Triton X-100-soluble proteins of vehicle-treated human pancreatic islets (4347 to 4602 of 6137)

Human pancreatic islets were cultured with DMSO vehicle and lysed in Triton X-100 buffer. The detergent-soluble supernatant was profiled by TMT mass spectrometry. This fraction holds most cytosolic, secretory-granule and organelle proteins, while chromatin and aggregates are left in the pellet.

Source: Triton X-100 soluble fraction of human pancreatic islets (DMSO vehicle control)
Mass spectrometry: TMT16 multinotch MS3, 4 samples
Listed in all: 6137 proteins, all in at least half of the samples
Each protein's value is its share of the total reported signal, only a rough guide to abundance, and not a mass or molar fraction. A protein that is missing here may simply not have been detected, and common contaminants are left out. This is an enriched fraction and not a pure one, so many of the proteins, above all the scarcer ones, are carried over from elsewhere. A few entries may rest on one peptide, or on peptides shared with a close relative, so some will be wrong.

KLHL42: 13 ppm, usual location: cytoplasm and cytoskeleton; TFB2M: 13 ppm, usual location: mitochondrion; CSRP2: 13 ppm, usual location: nucleus; TTC7B: 13 ppm, usual location: cytoplasm and cytosol; SRR: 13 ppm; PDE5A: 13 ppm; HEATR5B: 13 ppm, usual location: cytoplasm and perinuclear region; COMMD6: 13 ppm, usual location: nucleus and cytoplasm; GABPA: 13 ppm, usual location: nucleus; WDR48: 13 ppm, usual location: nucleus and cytoplasm; ZNF706: 13 ppm, usual location: cytoplasm and nucleus; SELENOO: 13 ppm, usual location: mitochondrion; ENPEP: 13 ppm, usual location: cell membrane; BCAR1: 13 ppm, usual location: cell junction and focal adhesion; EDN3: 13 ppm, usual location: secreted; CNOT11: 13 ppm, usual location: cytoplasm and nucleus; STRIP1: 13 ppm, usual location: cytoplasm; DNAJC17: 13 ppm, usual location: cytoplasm and nucleus; TRIO: 13 ppm, usual location: cytoplasm and cell projection; LPGAT1: 13 ppm, usual location: endoplasmic reticulum.
PRKCE: 13 ppm, usual location: cytoplasm and cytoskeleton; GCK: 13 ppm, usual location: cytoplasm and nucleus; MMP24OS: 13 ppm; VMA22: 13 ppm, usual location: endosome and lysosome; CDC73: 13 ppm, usual location: nucleus; CAMLG: 13 ppm, usual location: endoplasmic reticulum; RRM1: 13 ppm, usual location: cytoplasm; DHRSX: 13 ppm, usual location: lipid droplet and secreted; FAM167A: 13 ppm; ARK2N: 13 ppm, usual location: nucleus; EIF4E2: 13 ppm, usual location: cytoplasm and p-body; CTNND2: 13 ppm, usual location: nucleus and cell junction; ARMC8: 13 ppm, usual location: nucleus and cytoplasm; RALGAPA2: 13 ppm, usual location: cytoplasm; SLC35C1: 13 ppm, usual location: Golgi; POLR1C: 13 ppm, usual location: nucleus and nucleolus; NOL4: 13 ppm, usual location: nucleus and nucleolus; UBE2J1: 13 ppm, usual location: endoplasmic reticulum; MFSD6: 13 ppm, usual location: membrane; CASP6: 13 ppm, usual location: cytoplasm and nucleus.
NFYC: 13 ppm, usual location: nucleus; TCAF1: 13 ppm, usual location: cell membrane; NID2: 13 ppm, usual location: secreted and extracellular space; ACBD5: 13 ppm, usual location: peroxisome; APLP1: 13 ppm, usual location: cell membrane and cytoplasm; ATG2B: 13 ppm, usual location: preautophagosomal structure membrane and lipid droplet; TRAPPC6B: 13 ppm, usual location: Golgi and endoplasmic reticulum; SLC39A10: 13 ppm, usual location: cell membrane and apical cell membrane; BECN1: 12 ppm, usual location: cytoplasm and Golgi; ALDH1A2: 12 ppm, usual location: cytoplasm; ASCC1: 12 ppm, usual location: nucleus; TMBIM6: 12 ppm, usual location: endoplasmic reticulum; SLTM: 12 ppm, usual location: nucleus; VAMP4: 12 ppm, usual location: Golgi; MAP4K4: 12 ppm, usual location: cytoplasm; CWC27: 12 ppm, usual location: nucleus; ABLIM2: 12 ppm, usual location: cytoplasm; MCMBP: 12 ppm, usual location: nucleus; SLC2A1: 12 ppm, usual location: cell membrane and melanosome; CSTF1: 12 ppm, usual location: nucleus.
AMACR: 12 ppm, usual location: peroxisome and mitochondrion; LIMD1: 12 ppm, usual location: cytoplasm and nucleus; EI24: 12 ppm, usual location: nucleus and cytoplasm; CDKN2AIPNL: 12 ppm; SNX15: 12 ppm, usual location: cytoplasm and membrane; KHDC4: 12 ppm, usual location: nucleus and cytoplasm; GZMH: 12 ppm, usual location: cytolytic granule; PKD2: 12 ppm, usual location: cell projection and cilium membrane; AVEN: 12 ppm, usual location: endomembrane system; MMP2: 12 ppm, usual location: secreted and extracellular space; LDB1: 12 ppm, usual location: nucleus; WDR54: 12 ppm, usual location: vesicle and cytoplasm; LYN: 12 ppm, usual location: cell membrane and nucleus; CD63: 12 ppm, usual location: cell membrane and lysosome; TNPO3: 12 ppm, usual location: nucleus and cytoplasm; EXD2: 12 ppm, usual location: mitochondrion and nucleus; UBR7: 12 ppm; QTRT1: 12 ppm, usual location: cytoplasm and mitochondrion; PRKRIP1: 12 ppm, usual location: nucleus and nucleolus; RFC3: 12 ppm, usual location: nucleus.
MZT2B: 12 ppm, usual location: cytoplasm and cytoskeleton; LAMC2: 12 ppm, usual location: secreted and extracellular space; STMN3: 12 ppm, usual location: Golgi and cell projection; TSPYL1: 12 ppm, usual location: nucleus and nucleolus; NUP50: 12 ppm, usual location: nucleus and nuclear pore complex; SNAP23: 12 ppm, usual location: cell membrane and synapse; EMC6: 12 ppm, usual location: endoplasmic reticulum; CPSF3: 12 ppm, usual location: nucleus; RFC4: 12 ppm, usual location: nucleus; EML6: 12 ppm, usual location: cytoplasm and cytoskeleton; CEP170B: 12 ppm, usual location: cytoplasm and cytoskeleton; NIPBL: 12 ppm, usual location: nucleus and chromosome; INTS14: 12 ppm, usual location: nucleus; GLYR1: 12 ppm, usual location: nucleus and chromosome; GDAP2: 12 ppm; ACVR1: 12 ppm, usual location: membrane; ARFRP1: 12 ppm, usual location: Golgi; DCAF8: 12 ppm, usual location: nucleus and cytoplasm; MYADM: 12 ppm, usual location: membrane; TTC9: 12 ppm.
INPP5K: 12 ppm, usual location: endoplasmic reticulum and cytoplasm; ANK3: 12 ppm, usual location: cytoplasm and cytoskeleton; TSC2: 12 ppm, usual location: lysosome and cytoplasm; RRAGD: 12 ppm, usual location: cytoplasm and nucleus; GGT1: 12 ppm, usual location: cell membrane; SNW1: 12 ppm, usual location: nucleus; AKAIN1: 12 ppm; IWS1: 12 ppm, usual location: nucleus; ACE: 12 ppm, usual location: cell membrane and cytoplasm; POLR3C: 12 ppm, usual location: nucleus; HACL1: 12 ppm, usual location: peroxisome; RNF11: 12 ppm, usual location: early endosome and recycling endosome; AFF4: 12 ppm, usual location: nucleus and chromosome; PCDH1: 12 ppm, usual location: cell junction and cell membrane; RAB3IP: 12 ppm, usual location: cytoplasm and nucleus; RASD1: 12 ppm, usual location: cell membrane and cytoplasm; SDAD1: 12 ppm, usual location: nucleus and nucleolus; SLC16A7: 12 ppm, usual location: cell membrane and basolateral cell membrane; UBR3: 12 ppm, usual location: membrane; NUP35: 12 ppm, usual location: nucleus and nuclear pore complex.
AGRN: 12 ppm, usual location: secreted and extracellular space; DPYSL4: 12 ppm, usual location: cytoplasm; STAT6: 12 ppm, usual location: cytoplasm and nucleus; TRIM47: 12 ppm, usual location: cytoplasm and nucleus; HCLS1: 12 ppm, usual location: membrane and cytoplasm; MDK: 12 ppm, usual location: secreted; ITM2C: 12 ppm, usual location: lysosome and cell membrane; GPR108: 12 ppm, usual location: Golgi; SERPINE2: 12 ppm, usual location: secreted and extracellular space; PGR: 12 ppm, usual location: nucleus and cytoplasm; PACS2: 12 ppm, usual location: endoplasmic reticulum and mitochondrion; RNF185: 12 ppm, usual location: mitochondrion and endoplasmic reticulum; AKAP8: 12 ppm, usual location: nucleus and nucleolus; UBAP1: 12 ppm, usual location: cytoplasm and cytosol; UNK: 12 ppm, usual location: cytoplasm; FPGT: 12 ppm, usual location: cytoplasm; MT-ATP8: 12 ppm, usual location: mitochondrion; SMCR8: 12 ppm, usual location: cytoplasm and nucleus; PRKD2: 12 ppm, usual location: cytoplasm and cell membrane; QTRT2: 12 ppm, usual location: cytoplasm and mitochondrion.
USP4: 12 ppm, usual location: cytoplasm and nucleus; SBF1: 11 ppm, usual location: cytoplasm and perinuclear region; FREM1: 11 ppm, usual location: secreted and extracellular space; AURKAIP1: 11 ppm, usual location: mitochondrion and nucleus; DCP1A: 11 ppm, usual location: cytoplasm and p-body; BPGM: 11 ppm; PGS1: 11 ppm, usual location: mitochondrion; FARP2: 11 ppm; RBL2: 11 ppm, usual location: nucleus; CDK9: 11 ppm, usual location: nucleus and cytoplasm; AKAP7: 11 ppm, usual location: nucleus and cytoplasm; CPNE4: 11 ppm; MFSD1: 11 ppm, usual location: lysosome; TRIP12: 11 ppm, usual location: nucleus and nucleoplasm; GBP2: 11 ppm, usual location: cytoplasmic vesicle membrane and Golgi; ORMDL2: 11 ppm, usual location: endoplasmic reticulum; NCK2: 11 ppm, usual location: cytoplasm and endoplasmic reticulum; NMT2: 11 ppm, usual location: cytoplasm and membrane; PPP4R1: 11 ppm; GGA3: 11 ppm, usual location: Golgi and endosome membrane.
CRADD: 11 ppm, usual location: cytoplasm and nucleus; SELENOS: 11 ppm, usual location: endoplasmic reticulum and cytoplasm; NBN: 11 ppm, usual location: nucleus and chromosome; RBM22: 11 ppm, usual location: nucleus and cytoplasm; SERPINB8: 11 ppm, usual location: cytoplasm; GNPNAT1: 11 ppm, usual location: Golgi and endosome membrane; LARP4: 11 ppm, usual location: cytoplasm and stress granule; TBC1D10B: 11 ppm, usual location: cytoplasm and cell membrane; SYK: 11 ppm, usual location: cell membrane and cytoplasm; TMEM87B: 11 ppm, usual location: Golgi; TARS3: 11 ppm, usual location: cytoplasm and nucleus; ENTPD1: 11 ppm, usual location: membrane and caveola; PYCR3: 11 ppm, usual location: cytoplasm; SPTBN2: 11 ppm, usual location: cytoplasm and cytoskeleton; PRKAG2: 11 ppm, found in 3 of 4; PDE3A: 11 ppm, usual location: membrane and cytoplasm; STRN4: 11 ppm, usual location: cytoplasm; NEFM: 11 ppm, usual location: cytoplasm and cytoskeleton; CNOT2: 11 ppm, usual location: cytoplasm and nucleus; ARSD: 11 ppm, usual location: lysosome.
UBE2A: 11 ppm, usual location: late endosome and lysosome; PEX3: 11 ppm, usual location: peroxisome; BAIAP2L1: 11 ppm, usual location: cytoplasm and cytoskeleton; A1BG: 11 ppm, usual location: secreted; IDNK: 11 ppm; WDR6: 11 ppm, usual location: cytoplasm; TNIK: 11 ppm, usual location: nucleus and cytoplasm; CYB561D2: 11 ppm, usual location: endoplasmic reticulum and cytoplasmic vesicle membrane; TOX4: 11 ppm, usual location: nucleus and chromosome; MRTFB: 11 ppm, usual location: nucleus; PDE6D: 11 ppm, usual location: cytoplasm and cytosol; SDC4: 11 ppm, usual location: membrane and secreted; PIP5K1A: 11 ppm, usual location: cell membrane and cytoplasm; DMXL1: 11 ppm; UBR1: 11 ppm, usual location: cytoplasm and cytosol; OSBPL10: 11 ppm, usual location: cytoplasm and cytoskeleton; SLC12A2: 11 ppm, usual location: basolateral cell membrane; PLCL2: 11 ppm, usual location: cytoplasm; POLG: 11 ppm, usual location: mitochondrion; PCK1: 11 ppm, usual location: cytoplasm and cytosol.
YIF1A: 11 ppm, usual location: endoplasmic reticulum and Golgi; PHACTR2: 11 ppm, usual location: membrane; RGL2: 11 ppm; SRCIN1: 11 ppm, usual location: cytoplasm and cytoskeleton; MIER1: 11 ppm, usual location: nucleus and cytoplasm; SLC27A1: 11 ppm, usual location: cell membrane and endomembrane system; CTDP1: 11 ppm, usual location: nucleus and cytoplasm; ITGB5: 11 ppm, usual location: cell membrane; SMIM1: 11 ppm, usual location: cell membrane; TDP2: 11 ppm, usual location: nucleus and pml body; PIP4K2A: 11 ppm, usual location: cell membrane and nucleus; IQSEC3: 11 ppm, usual location: cytoplasm and postsynaptic density; GTF2E1: 11 ppm, usual location: nucleus; HOGA1: 11 ppm, usual location: mitochondrion; SPTLC2: 11 ppm, usual location: endoplasmic reticulum; SOS1: 11 ppm; CDH2: 11 ppm, usual location: cell membrane and sarcolemma; MACROH2A1: 11 ppm, usual location: nucleus and chromosome; NPTXR: 11 ppm, usual location: membrane; FARP1: 11 ppm, usual location: cell membrane and synapse.
SNX18: 11 ppm, usual location: endomembrane system and endosome membrane; DNAJB14: 11 ppm, usual location: endoplasmic reticulum and nucleus; POLR3A: 11 ppm, usual location: nucleus and cytoplasm; SHC1: 11 ppm, usual location: cytoplasm and cell junction; HAT1: 11 ppm, usual location: nucleus and mitochondrion; MED18: 11 ppm, usual location: nucleus; QRSL1: 11 ppm, usual location: mitochondrion; GSPT2: 11 ppm, usual location: cytoplasm; LYRM9: 11 ppm; DLG3: 11 ppm; CD36: 11 ppm, usual location: cell membrane and membrane raft; AKAP11: 11 ppm, usual location: cytoplasm and cytoskeleton; NXF1: 11 ppm, usual location: nucleus and nucleoplasm; N4BP1: 11 ppm, usual location: cytoplasm and cytosol; GTF3C4: 11 ppm, usual location: nucleus; PPFIBP1: 11 ppm, usual location: cytoplasm and cell cortex; RABEPK: 11 ppm, usual location: cytoplasm and endosome membrane; CAMSAP2: 11 ppm, usual location: cytoplasm and cytoskeleton; TAF10: 11 ppm, usual location: nucleus; CTCF: 11 ppm, usual location: nucleus and nucleoplasm.
CPEB4: 11 ppm, usual location: cytoplasm and cell projection; NUP205: 11 ppm, usual location: nucleus and nuclear pore complex; LEMD3: 11 ppm, usual location: nucleus; STK33: 11 ppm, usual location: cytoplasm and cytoskeleton; LSM1: 11 ppm, usual location: cytoplasm and p-body; CLMN: 11 ppm, usual location: membrane; APLP2: 11 ppm, usual location: cell membrane and nucleus; AP1AR: 11 ppm, usual location: Golgi and late endosome; USP3: 10 ppm, usual location: nucleus and cytoplasm; KCNMA1: 10 ppm, usual location: cell membrane; CCDC186: 10 ppm; MTMR3: 10 ppm, usual location: cytoplasm and cytosol; MTUS2: 10 ppm, usual location: cytoplasm and cytoskeleton; HSD11B1: 10 ppm, usual location: endoplasmic reticulum; CELF6: 10 ppm, usual location: nucleus and cytoplasm; PIGA: 10 ppm, usual location: endoplasmic reticulum.